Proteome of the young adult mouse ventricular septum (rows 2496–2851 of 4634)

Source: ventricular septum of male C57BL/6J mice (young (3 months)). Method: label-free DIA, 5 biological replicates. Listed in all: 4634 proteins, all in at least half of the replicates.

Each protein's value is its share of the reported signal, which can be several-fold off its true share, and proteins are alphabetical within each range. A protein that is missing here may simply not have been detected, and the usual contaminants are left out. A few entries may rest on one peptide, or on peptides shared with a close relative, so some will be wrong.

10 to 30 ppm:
Actbl2; Appl2; Ccdc124; Ctps2; Eif2b4; Enoph1; Exoc8; G6pdx; Grk2; H6pd; Mink1; Ncoa5; Niban2; Pdcd5; Phf5a; Sf3a1; Slain2; Slc12a4; Smim20; Snx17; TCAIM; Tcof1; Thrap3.

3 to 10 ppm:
Aasdhppt; Abcc1; Abcf3; Ablim3; Aifm2; Akt1; Alox5; Alox5ap; Alpk3; Ankfy1; Ankrd17; Arfgef1; Arglu1; Arhgef1; Arhgef15; Arhgef2; Arhgef6; Arih2; Ate1; Atg16l1; Atl3; Atox1; Atp8a1.
Atxn2l; Bag5; Bax; Bcap29; Cacnb2; Capn7; Carm1; Cars1; Cav3; Cbx3; Ccar2; Ccdc47; Ccdc90b; Ccs; Cd163; Cdc16; Cdk2; CEFIP; Cert1; Chkb; Chmp7; Ciao3; Clcn7.
Cmtr1; Cog5; Col9a1; Colgalt1; Copz1; Cpeb4; Cryl1; Csde1; Csnk1d; Csnk1g1; Ctdnep1; Ctsa; Cuedc2; D2hgdh; Dab2; Dbnl; Dcps; Ddc; Ddhd1; Ddrgk1; Ddx46; Dennd4c; Dgat2.
Dhrs7; Dhrs7b; Dhx30; Diaph1; Dnajc15; Dnajc3; Dnajc7; Dpep1; Dpm1; Dpm3; Dpt; Dtd1; Dusp28; Eea1; Eef1e1; Ehbp1l1; Ehd3; Ei24; Elp3; Emd; Enpep; Ermp1; Ero1a.
Esyt2; Exoc2; Exoc5; Exog; Fasn; Fbln1; Fdx1; Fermt3; Fgf13; Fkbp8; Fmnl1; Fmo2; Fxr1; Gabarapl1; Gba1; Gga1; Gmpr2; Gnb5; Gns; Golga2; Golga4; Golga5; Gosr2.
Gpaa1; Gpat3; Gpc4; Gpihbp1; Gpld1; Gsta2/Gsta1; Gstm4; Gvin1; Hacd1; Hacd3; Hmbs; Hmgcs1; Hnrnpll; Hsd11b1; Hspb2; Igfbp7; Igkv12-41; Ilvbl; Insr; Isyna1; Itsn1; Jph1; Kif2a.
Klc1; Kpna4; Lonp2; Lrrc8c; Lsm8; Luc7l3; Lyrm2; Magoh; Man2c1; Map1s; Map2k2; Map3k5; Marchf5; Mettl9; Mia3; Mlec; Mpdu1; Mrpl14; Mrpl34; Mrpl54; Mrpl9; Mrps16; Mrps24.
Mrps35; Mto1; Mybphl; Myd88; Myh10; Naa25; Naa35; Ncbp2; Ndrg1; Ngly1; Nid2; Nisch; Nnt; Nol3; Nolc1; Nptn; Nrbp1; Nub1; Nudt12; Nudt21; Nudt9; Numa1; Numb.
Nup35; Nup85; Nup88; Osbpl8; P01631 (Ig kappa chain V-II region 26-10); Pam; Pcid2; Pcm1; Pde1c; Pdxdc1; Pelo; Pet100; Pet117; Pex10; Phyhd1; Pik3c3; Pir; Pitpnc1; Pkp4; Plrg1; Pm20d2; Pnkp; Pofut1.
Pon1; Ppfibp1; Ppie; Ppm1f; Ppp2r5e; Praf2; Prkce; Prpf31; Prpf6; Prps2; Psip1; Psma5; Pspc1; Ptgds; Ptgfrn; Ptms; Ptpra; Ptrh2; Puf60; Pus1; Pxdn; Qsox1; Rab24.
Rab9a; Rabgap1; Rabgap1l; Rangap1; Rbp4; Rcc2; Rftn1; Rhob; Rigi; Rnf14; Rock1; Rpia; Rprd1b; Rps6kb2; Rptor; Rrm2b; Rufy3; Saa4; Sart3; Sbk2; Scfd2; Sco1; Sdhaf1.
Sec16a; Sec31b; Sec61a1; Selenop; Serac1; Serpina3n; Serpinf1; Serping1; Sft2d2; Slc12a2; Slc25a24; Slc25a29; Slc25a33; Slc28a2; Slc29a1; Slc2a4; Slc9a6; Slfn5; Smc3; Smpd1; Smyd5; Snap47; Snrpb2.
Spag7; Srsf10; Srsf2; Srsf6; Stau1; Stk11; Stk24; Strip2; Sts; Sun1; Supt4h1a/Supt4h1b; Swap70; Syk; Syn2; Tafazzin; Tbc1d5; Tbc1d9b; Tbce; Tcea1; Tcerg1; Tfb1m; Thbs1; Tmem161a.
Tmem30a; Tmem70; Top1; Tpr; Tprg1l; Trappc1; Trappc11; Trim3; Trp53i11; Tsc22d4; Tspan6; Tspo; Twf1; Txnrd3; Uap1; Uba5; Uba6; Ubxn4; Uchl5; Uckl1; Usp24; Usp47; Vamp7.
Vldlr; Vps13a; Vps26b; Wdr13; Wdr26; Wdr48; Xrn1; Yme1l1; Zc3h18; Zfand6; Zmpste24.